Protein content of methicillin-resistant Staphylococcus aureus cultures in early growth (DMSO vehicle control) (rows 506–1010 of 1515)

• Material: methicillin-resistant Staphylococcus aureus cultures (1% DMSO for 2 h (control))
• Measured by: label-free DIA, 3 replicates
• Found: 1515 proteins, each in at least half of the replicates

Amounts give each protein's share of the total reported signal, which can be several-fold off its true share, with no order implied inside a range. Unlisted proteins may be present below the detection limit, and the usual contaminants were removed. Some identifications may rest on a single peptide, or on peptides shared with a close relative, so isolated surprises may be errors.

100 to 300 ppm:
• Acetyl-coenzyme A carboxylase carboxyl transferase subunit alpha (accA)
• Alanine dehydrogenase 2 (ald2)
• Putative aldehyde dehydrogenase AldA (aldA)
• Arginine deiminase (arcA)
• Ornithine carbamoyltransferase (argF)
• ATP synthase epsilon chain (atpC)
• FMN-dependent NADH:quinone oxidoreductase (azoR)
• 6-phospho-beta-glucosidase (bglA)
• Bifunctional ligase/repressor BirA (birA)
• Penicillinase repressor (blaI)
• Carbamoyl phosphate synthase small chain (carA)
• Citrate synthase (citZ)
• Clumping factor A (clfA)
• ATP-dependent Clp protease ATP-binding subunit ClpL (clpL)
• Collagen adhesin (cna)
• Phosphopantetheine adenylyltransferase (coaD)
• DEAD-box ATP-dependent RNA helicase CshA (cshA)
• Probable succinyl-diaminopimelate desuccinylase (dapE)
• Deoxyribose-phosphate aldolase 1 (deoC1)
• Purine nucleoside phosphorylase DeoD-type (deoD1)
• Chromosomal replication initiator protein DnaA (dnaA)
• Putative primosomal protein (dnaI)
• DNA polymerase III subunit gamma/tau (dnaX)
• D-aminoacyl-tRNA deacylase (dtd)
• Probable tRNA-dihydrouridine synthase (dus)
• Type VII secretion system accessory factor EsaA (esaA)
• Putative carboxylesterase (est)
• Sulfur carrier protein FdhD (fdhD)
• Aminoacyltransferase FemB (femB)
• DNA translocase FtsK (ftsK)
• Fumarate hydratase class II (fumC)
• Glycolytic operon regulator (gapR)
• Glycerol uptake operon antiterminator regulatory protein (glpP)
• Glutamate-1-semialdehyde 2,1-aminomutase 2 (hemL2)
• Coproporphyrinogen III oxidase (hemY)
• 1-(5-phosphoribosyl)-5-[(5-phosphoribosylamino)methylideneamino] imidazole-4-carboxamide isomerase (hisA)
• Histidinol-phosphate aminotransferase (hisC)
• Formimidoylglutamase (hutG)
• Biofilm operon icaADBC HTH-type negative transcriptional regulator IcaR (icaR)
• Isocitrate dehydrogenase [NADP] (icd)
• iRT-Kit_WR_fusion
• 2-isopropylmalate synthase (leuA)
• Phosphatidylglycerol--prolipoprotein diacylglyceryl transferase (lgt)
• Octanoyltransferase LipM (lipM)
• L-lactate permease (lldP2)
• Lipoteichoic acid synthase (ltaS)
• Alpha-amylase (malA)
• Adapter protein MecA (mecA)
• 2-succinyl-5-enolpyruvyl-6-hydroxy-3-cyclohexene-1-carboxylate synthase (menD)
• Demethylmenaquinone methyltransferase (menG)
• 5-methyltetrahydropteroyltriglutamate--homocysteine methyltransferase (metE)
• UDP-GlcNAc 2-epimerase (mnaA)
• GTP 3',8-cyclase (moaA)
• UDP-N-acetylenolpyruvoylglucosamine reductase (murB)
• UDP-N-acetylmuramoyl-tripeptide--D-alanyl-D-alanine ligase (murF)
• Glutamate racemase (murI)
• Diphosphomevalonate decarboxylase (mvaD)
• Phosphomevalonate kinase (mvaK2)
• Glucosamine-6-phosphate deaminase (nagB)
• NADPH-dependent oxidoreductase (nfrA)
• Aspartate 1-decarboxylase (panD)
• DNA topoisomerase 4 subunit A (parC)
• Penicillin-binding protein 2 (pbp2)
• Phosphoenolpyruvate carboxykinase (ATP) (pckA)
• Peroxide-responsive repressor PerR (perR)
• DNA polymerase III PolC-type (polC)
• Mobilization protein (pre)
• Peptide chain release factor 2 (prfB)
• Primosomal protein N' (priA)
• Ribosomal protein L11 methyltransferase (prmA)
• Pyrroline-5-carboxylate reductase (proC)
• Low molecular weight protein-tyrosine-phosphatase PtpA (ptpA)
• Phosphoribosylamine--glycine ligase (purD)
• Orotidine 5'-phosphate decarboxylase (pyrF)
• NADPH-dependent 7-cyano-7-deazaguanine reductase (queF)
• Ribosome-binding factor A (rbfA)
• Transcription termination factor Rho (rho)
• Ribonuclease J 1 (rnj1)
• Large ribosomal subunit protein bL36 (rpmJ)
• DNA-directed RNA polymerase subunit omega (rpoZ)
• Small ribosomal subunit protein bS18 (rpsR)
• Rqc2 homolog RqcH (rqcH)
• Ribosomal RNA small subunit methyltransferase H (rsmH)
• Response regulator SaeR (saeR)
• S4 domain-containing protein YaaA (SAR0003)
• Putative hydratase (SAR0092)
• HTH-type transcriptional regulator SAR0097 (SAR0097)
• Putative myosin-crossreactive antigen (SAR0111)
• GntR family regulatory protein (SAR0137)
• DUF4242 domain-containing protein (SAR0172)
• Putative thiamine pyrophosphate enzyme (SAR0189)
• CDP-glycerol glycerophosphotransferase family protein (SAR0248)
• CDP-glycerol glycerophosphotransferase family protein (SAR0254)
• Putative glycosyl transferase (SAR0255)
• Putative glycine cleavage H-protein (SAR0321)
• Putative reductase (SAR0325)
• Putative luciferase-like monooxygenase (SAR0335)
• HTH cro/C1-type domain-containing protein (SAR0391)
• Putative lipoprotein (SAR0396)
• Putative sodium:dicarboxylate symporter protein (SAR0401)
• Putative DNA-binding protein (SAR0403)
• Putative restriction and modification system specificity protein (SAR0434)
• Hydrolase_4 domain-containing protein (SAR0457)
• Putative glycosyl hydrolase (SAR0474)
• Putative tetrapyrrole (Corrin/porphyrin) methylases (SAR0506)
• Putative TrmH family tRNA/rRNA methyltransferase (SAR0535)
• Putative peptidase (SAR0554)
• Putative glycosyl transferase (SAR0568)
• Putative glycosyl transferase (SAR0569)
• Pyridine nucleotide-disulphide oxidoreductase protein (SAR0600)
• Aldo/keto reductase family protein (SAR0608)
• Cytosolic protein (SAR0612)
• ABC transporter ATP-binding protein (SAR0643)
• AHS1 domain-containing protein (SAR0770)
• DNA helicase (SAR0774)
• Putative 5'(3')-deoxyribonucleotidase (SAR0778)
• Nucleotide-binding protein SAR0820 (SAR0820)
• NifU-like protein (SAR0879)
• D-isomer specific 2-hydroxyacid dehydrogenase (SAR0892)
• NifU domain-containing protein (SAR0898)
• Putative haloacid dehalogenase-like hydrolase (SAR0934)
• YbhB/YbcL family Raf kinase inhibitor-like protein (SAR0943)
• UPF0738 protein SAR0972 (SAR0972)
• RelA_SpoT domain-containing protein (SAR0973)
• Putative membrane protein (SAR0979)
• Acetyltransferase (GNAT) family protein (SAR1014)
• Uncharacterized protein (SAR1085)
• DNA polymerase beta (SAR1116)
• DNA-binding protein (SAR1137)
• Purine nucleoside phosphorylase SAR1163 (SAR1163)
• Peptidase_M16_C domain-containing protein (SAR1254)
• Putative pyruvate flavodoxin/ferredoxin oxidoreductase (SAR1265)
• 2-oxoacid:ferredoxin oxidoreductase subunit beta (SAR1266)
• DUF961 domain-containing protein (SAR1299)
• 4HBT domain-containing protein (SAR1363)
• Uncharacterized protein SAR1364 (SAR1364)
• Probable tautomerase SAR1376 (SAR1376)
• Putative peptidase (SAR1379)
• TelA-like protein SAR1418 (SAR1418)
• Putative acetyltransferase (SAR1431)
• Bacilliredoxin SAR1441 (SAR1441)
• Nfu_N domain-containing protein (SAR1443)
• Dynamin N-terminal domain-containing protein (SAR1453)
• THUMP domain-containing protein (SAR1456)
• Heptaprenyl pyrophosphate synthase subunit A (SAR1481)
• Putative L-asparaginase (SAR1487)
• Glyoxalase/bleomycin resistance protein/dioxygenase superfamily protein (SAR1586)
• Bacilliredoxin SAR1592 (SAR1592)
• Putative geranyltranstransferase (SAR1599)
• Thiamine_BP domain-containing protein (SAR1623)
• GTP cyclohydrolase 1 type 2 homolog (SAR1636)
• PhoH-like protein (SAR1648)
• Threonylcarbamoyladenosine tRNA methylthiotransferase MtaB (SAR1653)
• Putative deaminase (SAR1666)
• HD domain-containing protein (SAR1670)
• Putative pre-16S rRNA nuclease (SAR1695)
• ThiF domain-containing protein (SAR1708)
• Cell shape-determining protein MreC (SAR1729)
• Uncharacterized protein (SAR1782)
• UPF0173 metal-dependent hydrolase SAR1785 (SAR1785)
• FtsK/SpoIIIE family protein (SAR1819)
• UPF0354 protein SAR1821 (SAR1821)
• Hydrolase_4 domain-containing protein (SAR1848)
• NAD_binding_9 domain-containing protein (SAR1854)
• Aldo/keto reductase family protein (SAR1868)
• Putative exported protein (SAR1930)
• Putative tRNA (cytidine(34)-2'-O)-methyltransferase (SAR1946)
• Nucleoside triphosphate/diphosphate phosphatase (SAR1957)
• Cytosolic protein (SAR1966)
• Putative exported protein (SAR1972)
• Aldehyde dehydrogenase (SAR2013)
• Putative repressor (SAR2100)
• Putative carbon-nitrogen hydrolase (SAR2121)
• Putative acetyltransferase (SAR2217)
• DUF393 domain-containing protein (SAR2228)
• Mannose-6-phosphate isomerase (SAR2231)
• NAD(P)-bd_dom domain-containing protein (SAR2232)
• Iron-sulfur cluster carrier protein (SAR2256)
• Putative transport system binding lipoprotein (SAR2268)
• Putative membrane protein (SAR2275)
• Zinc-type alcohol dehydrogenase-like protein SAR2277 (SAR2277)
• Aldo/keto reductase family protein (SAR2290)
• bPH_3 domain-containing protein (SAR2380)
• DUF1641 domain-containing protein (SAR2392)
• Putative exported protein (SAR2394)
• Inositol monophosphatase family protein (SAR2395)
• Putative short chain dehydrogenase (SAR2413)
• Type-1 mutarotase (SAR2424)
• Abhydrolase_3 domain-containing protein (SAR2435)
• Putative exported protein (SAR2438)
• Acetyltransferase (GNAT) family protein (SAR2458)
• Putative small heat shock protein (SAR2475)
• ABC transporter ATP-binding protein (SAR2502)
• Putative helicase (SAR2574)
• ABC transporter ATP-binding protein (SAR2594)
• Acetyltransferase (GNAT) family protein (SAR2601)
• Glyoxalase/bleomycin resistance protein/dioxygenase superfamily protein (SAR2602)
• Uncharacterized hydrolase SAR2661 (SAR2661)
• DUF4176 domain-containing protein (SAR2665)
• DHOdehase (SAR2669)
• Putative regulatory protein (SAR2707)
• Isochorismatase family protein (SAR2724)
• Putative DNA-binding protein (SAR2795)
• HTH-type transcriptional regulator SarX (sarX)
• HTH-type transcriptional regulator SarZ (sarZ)
• Putative 5'-nucleotidase (sasH)
• Sucrose-6-phosphate hydrolase (scrB)
• Putative succinate dehydrogenase flavoprotein subunit (sdhA)
• Putative succinate dehydrogenase iron-sulfur protein (sdhB)
• Protein translocase subunit SecA 1 (secA1)
• Multifunctional fusion protein (secF)
• Cell division protein SepF (sepF)
• Lipoprotein (sirA)
• Putative metalloregulator (sirR)
• Chromosome partition protein Smc (smc)
• Global transcriptional regulator Spx (spx)
• Single-stranded DNA-binding protein (ssb)
• Ribulose-5-phosphate reductase (tarJ)
• Thymidine kinase (tdk)
• Probable tRNA sulfurtransferase (thiI)
• Threonine synthase (thrC)
• Thymidylate kinase (tmk)
• DNA topoisomerase 1 (topA)
• tRNA N6-adenosine threonylcarbamoyltransferase (tsaD)
• Isoprenyl transferase (uppS)
• UvrABC system protein B (uvrB)
• Probable cell division protein WhiA (whiA)
• Xanthine phosphoribosyltransferase (xpt)
• Exodeoxyribonuclease 7 large subunit (xseA)
• Exodeoxyribonuclease 7 small subunit (xseB)

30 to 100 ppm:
• Acylphosphatase (acyP)
• ATP-dependent helicase/nuclease subunit A (addA)
• ATP-dependent helicase/deoxyribonuclease subunit B (addB)
• Putative oligopeptide transport ATP-binding protein (appF)
• Ornithine carbamoyltransferase, catabolic (arcB)
• Carbamate kinase 1 (arcC1)
• Arginase (arg)
• Argininosuccinate synthase (argG)
• Argininosuccinate lyase (argH)
• 3-phosphoshikimate 1-carboxyvinyltransferase (aroA)
• 3-dehydroquinate synthase (aroB)
• Chorismate synthase (aroC)
• 3-dehydroquinate dehydratase (aroD)
• Shikimate dehydrogenase (NADP(+)) (aroE)
• Arsenical resistance operon repressor 1 (arsR1)
• Aspartate-semialdehyde dehydrogenase (asd)
• Bone sialoprotein-binding protein (bbp)
• Capsular polysaccharide synthesis enzyme (capP)
• Phosphatidate cytidylyltransferase (cdsA)
• Cardiolipin synthase 1 (cls1)
• Type II pantothenate kinase (coaW)
• NAD-dependent protein deacetylase (cobB)
• Copper chaperone CopZ (copZ)
• Conserved virulence factor B (cvfB)
• Serine acetyltransferase (cysE)
• Zinc and cobalt transport repressor protein (czrA)
• 4-hydroxy-tetrahydrodipicolinate synthase (dapA)
• 2,3,4,5-tetrahydropyridine-2,6-dicarboxylate N-acetyltransferase (dapH)
• Protein DltD (dltD)
• Probable GTP-binding protein EngB (engB)
• GTPase Era (era)
• Lipid II:glycine glycyltransferase (femX)
• Putative folylpolyglutamate synthase (folC)
• 2-amino-4-hydroxy-6-hydroxymethyldihydropteridine diphosphokinase (folK)
• Lipid II isoglutaminyl synthase (glutamine-hydrolyzing) subunit GatD (gatD)
• Putative gluconokinase (gntK)
• Cell cycle protein GpsB (gpsB)
• Response regulator protein GraR (graR)
• GMP reductase (guaC)
• Immunodominant staphylococcal antigen B (isaB)
• Iron-regulated surface determinant protein A (isdA)
• Lactose phosphotransferase system repressor (lacR)
• LexA repressor (lexA)
• Transcriptional regulatory protein LytR (lytR)
• Endoribonuclease MazF (mazF)
• Putative 2-succinyl-6-hydroxy-2,4-cyclohexadiene-1-carboxylate synthase (menH)
• tRNA-2-methylthio-N(6)-dimethylallyladenosine synthase (miaB)
• tRNA-specific 2-thiouridylase MnmA (mnmA)
• Molybdopterin synthase catalytic subunit (moaE)
• Probable malate:quinone oxidoreductase 1 (mqo1)
• Transcriptional regulator MraZ (mraZ)
• Peptide methionine sulfoxide reductase MsrA 1 (msrA1)
• Lipid II isoglutaminyl synthase (glutamine-hydrolyzing) subunit MurT (murT)
• DNA mismatch repair protein MutL (mutL)
• DNA mismatch repair protein MutS (mutS)
• Endonuclease MutS2 (mutS2)
• Mevalonate kinase (mvaK1)
• Probable nitrate transporter NarT (narT)
• ADP-dependent (S)-NAD(P)H-hydrate dehydratase (nnrD)
• Quinolone resistance protein NorB (norB)
• Oxygen regulatory protein NreC (nreC)
• Nucleoside permease (nupC)
• O-acetyltransferase OatA (oatA)
• GTPase Obg (obg)
• 2-oxoglutarate dehydrogenase E1 component (odhA)
• Oligopeptide transporter putative substrate binding domain (opp-1A)
• Glycine betaine transporter 1 (opuD1)
• Pantothenate synthetase (panC)
• DNA topoisomerase 4 subunit B (parE)
• Penicillin-binding protein 1 (pbpA)
• Pyruvate formate-lyase-activating enzyme (pflA)
• CDP-diacylglycerol--glycerol-3-phosphate 3-phosphatidyltransferase (pgsA)
• Alkaline phosphatase synthesis transcriptional regulatory protein (phoP)
• Mannose-6-phosphate isomerase (pmi)
• Phosphoribosylaminoimidazole-succinocarboxamide synthase (purC)
• N5-carboxyaminoimidazole ribonucleotide mutase (purE)
• Amidophosphoribosyltransferase (purF)
• Phosphoribosylformylglycinamidine synthase subunit PurL (purL)
• Phosphoribosylformylglycinamidine cyclo-ligase (purM)
• Hypoxanthine-guanine phosphoribosyltransferase (purR)
• 7-cyano-7-deazaguanine synthase (queC)
• Epoxyqueuosine reductase QueH (queH)
• ATP-dependent RecD-like DNA helicase (recD2)
• Recombination protein RecR (recR)
• Ribosome maturation factor RimP (rimP)
• Probable dual-specificity RNA methyltransferase RlmN (rlmN)
• Pseudouridine synthase (rluB)
• Ribonuclease M5 (rnmV)
• Ribulose-phosphate 3-epimerase (rpe)
• Large ribosomal subunit protein bL28 (rpmB)
• DNA-directed RNA polymerase subunit epsilon (rpoY)
• Ribosomal silencing factor RsfS (rsfS)
• Ribosomal RNA small subunit methyltransferase A (rsmA)
• Ribosomal RNA small subunit methyltransferase G (rsmG)
• Holliday junction branch migration complex subunit RuvA (ruvA)
• Acyl-CoA dehydrogenase (SAR0176)
• Putative isochorismatase (SAR0188)
• Putative oxidoreductase (SAR0209)
• AP_endonuc_2 domain-containing protein (SAR0211)
• DUF488 domain-containing protein (SAR0231)
• Putative inosine-uridine preferring nucleoside hydrolase (SAR0236)
• Putative teichoic acid biosynthesis protein (SAR0251)
• Putative exported protein (SAR0304)
• Abhydrolase_3 domain-containing protein (SAR0318)
• Lipoate--protein ligase (SAR0324)
• MarR family regulatory protein (SAR0330)
• DUF1398 domain-containing protein (SAR0345)
• Cyclase family protein (SAR0352)
• Cytosolic protein (SAR0359)
• Uncharacterized lipoprotein SAR0445 (SAR0445)
• MpsC domain-containing protein (SAR0454)
• Sugar-specific PTS transport system, IIBC component (SAR0473)
• Excinuclease ABC subunit B (SAR0526)
• MTS domain-containing protein (SAR0546)
• Uncharacterized epimerase/dehydratase SAR0558 (SAR0558)
• Haloacid dehalogenase-like hydrolase (SAR0560)
• Putative deoxyadenosine kinase protein (SAR0562)
• Putative haloacid dehalogenase-like hydrolase (SAR0576)
• UPF0741 protein SAR0599 (SAR0599)
• FMN-dependent NADPH-azoreductase (SAR0609)
• Putative acetyltransferase (SAR0610)
• Haloacid dehalogenase-like hydrolase (SAR0620)
• Putative acetyltransferase (SAR0667)
• LysR family regulatory protein (SAR0683)
• Putative exported protein (SAR0696)
• Aldo/keto reductase family protein (SAR0741)
• Cys-tRNA(Pro)/Cys-tRNA(Cys) deacylase (SAR0750)
• Lactose phosphotransferase system repressor (SAR0751)
• Putative lipoprotein (SAR0761)
• Para-aminobenzoate synthase component (SAR0767)
• AHS2 domain-containing protein (SAR0771)
• ABC transporter ATP-binding protein (SAR0775)
• Putative lipid kinase SAR0780 (SAR0780)
• Putative membrane protein (SAR0802)
• Putative phosphohydrolase (SAR0810)
• Gluconeogenesis factor (SAR0821)
• Nitroreductase family protein (SAR0861)
• Lipoprotein (SAR0872)
• Probable nitronate monooxygenase (SAR0883)
• DUF72 domain-containing protein (SAR0884)
• DUF1027 domain-containing protein (SAR0888)
• DUF86 domain-containing protein (SAR0890)
• Disulfide oxidoreductase (SAR0899)
• Fe-S_biosyn domain-containing protein (SAR0902)
• Kinase (SAR0915)
• FeS_assembly_P domain-containing protein (SAR0935)
• Protozoan/cyanobacterial globin family protein (SAR0970)
• Magnesium transporter MgtE (SAR0976)
• Putative 5'-nucleotidase (SAR0994)
• Uncharacterized protein (SAR1007)
• Uncharacterized protein (SAR1012)
• Class I SAM-dependent rRNA methyltransferase (SAR1054)
• Putative potassium transport protein (SAR1061)
• Putative lipoprotein (SAR1066)
• Putative membrane protein (SAR1077)
• UPF0637 protein SAR1080 (SAR1080)
• Inositol monophosphatase family protein (SAR1081)
• dITP/XTP pyrophosphatase (SAR1124)
• Phosphoesterase (SAR1125)
• Pyridoxal phosphate homeostasis protein (SAR1164)
• 3-dmu-9_3-mt domain-containing protein (SAR1183)
• 16S rRNA m5C967 methyltransferase (SAR1193)
• PPM-type phosphatase domain-containing protein (SAR1195)
• Thiamine diphosphokinase (SAR1199)
• Ribosome biogenesis GTPase A (SAR1219)
• Putative zinc metalloprotease SAR1238 (SAR1238)
• YlxR domain-containing protein (SAR1243)
• Thiamine_BP domain-containing protein (SAR1267)
• Phage protein (SAR1327)
• Putative exported protein (SAR1335)
• Uncharacterized protein (SAR1342)
• Amino acid permease (SAR1343)
• Putative membrane protein (SAR1396)
• Uncharacterized hydrolase SAR1410 (SAR1410)
• Uncharacterized protein SAR1421 (SAR1421)
• Putative exported protein (SAR1462)
• Putative glycosyl transferase (SAR1469)
• Putative membrane protein (SAR1471)
• Tetratricopeptide repeat protein (SAR1474)
• Putative heptaprenyl diphosphate synthase component II (SAR1479)
• Ferredoxin (SAR1492)
• Putative ADP-ribose pyrophosphatase (SAR1575)
• Aldo/keto reductase family protein (SAR1576)
• Alkaline shock protein 23 (SAR1603)
• Putative lipoprotein (SAR1608)
• Putative membrane protein (SAR1611)
• Putative membrane protein (SAR1651)
• Ribosomal RNA small subunit methyltransferase E (SAR1654)
• Putative GTPase (SAR1674)
• Cysteine desulfurase (SAR1702)
• Uncharacterized protein (SAR1704)
• UPF0337 protein SAR1705 (SAR1705)
• Single-stranded-DNA-specific exonuclease RecJ (SAR1716)
• UPF0735 ACT domain-containing protein SAR1723 (SAR1723)
• Putative DNA-binding protein (SAR1783)
• Putative membrane protein (SAR1816)
• Metallo-beta-lactamase superfamily protein (SAR1825)
• Putative polysaccharide biosynthesis protein (SAR1839)
• Rhodanese domain-containing protein (SAR1842)
• Radical SAM core domain-containing protein (SAR1845)
• Putative exported protein (SAR1869)
• Putative type I restriction modification DNA specificity protein (SAR1898)
• Putative membrane protein (SAR1934)
• Putative response regulator (SAR1939)
• RNA pseudouridylate synthase (SAR1941)
• Uncharacterized protein (SAR1962)
• Radical SAM core domain-containing protein (SAR1967)
• UPF0435 protein SAR1970 (SAR1970)
• Uncharacterized RNA methyltransferase SAR1988 (SAR1988)
• Putative lipoprotein (SAR1995)
• Isochorismatase family protein (SAR2011)
• Putative ABC transporter ATP-binding protein (SAR2023)
• Hypothetical phage protein (SAR2053)
• Putative fructokinase (SAR2127)
• UPF0033 domain-containing protein (SAR2131)
• ABC transporter ATP-binding protein (SAR2134)
• TsaD domain-containing protein (SAR2138)
• t(6)A37 threonylcarbamoyladenosine biosynthesis protein TsaE (SAR2139)
• HD domain-containing protein (SAR2178)
• YwpF protein (SAR2186)
• UPF0340 protein SAR2202 (SAR2202)
• HTH hxlR-type domain-containing protein (SAR2211)
• DUF2529 domain-containing protein (SAR2214)
• DUF2750 domain-containing protein (SAR2219)
• Peptidase M20 domain-containing protein 2 (SAR2221)
• EVE domain-containing protein (SAR2229)
• D-ornithine--citrate ligase SfnaD (SAR2272)
• Acetyltransferase (GNAT) family protein (SAR2340)
• Putative monooxygenase (SAR2390)
• Lactose phosphotransferase system repressor (SAR2396)
• Haloacid dehalogenase-like hydrolase (SAR2404)
• Uncharacterized protein (SAR2407)
• Putative transcription regulator (SAR2409)
• MOSC domain-containing protein (SAR2423)
• ABC transporter ATP-binding protein (SAR2427)
• CDP-glycerol glycerophosphotransferase family protein (SAR2456)
• Uncharacterized lipoprotein SAR2457 (SAR2457)
• TetR family regulatory protein (SAR2464)
• Putative exported protein (SAR2470)
• GAF domain-containing protein (SAR2482)
• Acetyltransferase (GNAT) family protein (SAR2491)
• Activator of Hsp90 ATPase homologue 1/2-like C-terminal domain-containing protein (SAR2495)
• Putative solute binding lipoprotein (SAR2496)
• Transport system membrane protein (SAR2503)
• Peptidase_C39_2 domain-containing protein (SAR2526)
• 2-dehydropantoate 2-reductase (SAR2533)
• Lactamase_B domain-containing protein (SAR2558)
• Putative short chain dehydrogenase (SAR2559)
• DedA family protein (SAR2590)
• Acyl-CoA thioesterase (SAR2617)
• Methylated-DNA--protein-cysteine methyltransferase (SAR2627)
• Putative acetyltransferase SAR2635 (SAR2635)
• TetR family regulatory protein (SAR2652)
• HTH-type transcriptional regulator SAR2658 (SAR2658)
• Amidohydro-rel domain-containing protein (SAR2660)
• Fructosamine kinase family protein (SAR2668)
• 2-dehydropantoate 2-reductase (SAR2678)
• Response regulator protein (SAR2703)
• Putative membrane protein (SAR2722)
• HTH-type transcriptional regulator SarV (sarV)
• Nuclease SbcCD subunit D (sbcD)
• PTS system, sucrose-specific IIBC component (scrA)
• Putative succinate dehydrogenase cytochrome b558 (sdhC)
• Protein translocase subunit SecY (secY)
• Sortase A (srtA)
• DNA-3-methyladenine glycosylase I (tag)
• Glycerol-3-phosphate cytidylyltransferase (tagD)
• Transport permease protein (tagG)
• Hydroxymethylpyrimidine/phosphomethylpyrimidine kinase (thiD)
• tRNA(Ile)-lysidine synthase (tilS)
• tRNA (guanine-N(1)-)-methyltransferase (trmD)
• tRNA pseudouridine synthase B (truB)
• UvrABC system protein A (uvrA)
• Tyrosine recombinase XerD (xerD)
• Putative regulatory protein (yabJ)